== TG 17:0_22:6_22:6 ==

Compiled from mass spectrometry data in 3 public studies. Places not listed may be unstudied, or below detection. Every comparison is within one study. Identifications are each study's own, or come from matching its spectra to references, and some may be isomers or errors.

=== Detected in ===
• skeletal muscle (Danio rerio) | 1 study
• skeletal muscle (Mus musculus) | 1 study
• testis (Mus musculus) | 1 study

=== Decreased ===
• plasma of wild male Mozambique tilapia | pansteatitis-affected vs healthy, in males | 1.6x (n=13)